Title: dgcI, Probable diguanylate cyclase DgcI in Escherichia coli

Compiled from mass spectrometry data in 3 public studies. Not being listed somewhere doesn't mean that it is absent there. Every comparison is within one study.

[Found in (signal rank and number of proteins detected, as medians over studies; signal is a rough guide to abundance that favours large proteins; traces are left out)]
- cultured cells (Escherichia coli with Escherichia virus T7)  rank 1700 of 2700 (1 study)

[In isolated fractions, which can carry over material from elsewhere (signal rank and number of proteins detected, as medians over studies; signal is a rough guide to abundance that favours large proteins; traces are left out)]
- cultured cells, membrane vesicles, gradient fraction 4  rank 490 of 2000 (1 study)
- cultured cells, membrane vesicles, gradient fraction 3  rank 460 of 1600 (1 study)
- cultured cells, membrane vesicles, gradient fraction 5  rank 530 of 2000 (1 study)

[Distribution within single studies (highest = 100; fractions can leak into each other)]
- fractions of cultured cells: membrane vesicles, gradient fraction 4 100, membrane vesicles, gradient fraction 3 89, membrane vesicles, gradient fraction 5 85, membrane vesicles, gradient fraction 6 64, down to membrane vesicles 31

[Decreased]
- Escherichia coli K-12 cells | editing-deficient IleRS vs wild-type IleRS, both with clpB deletion and norvaline added | 1.9x (n=4)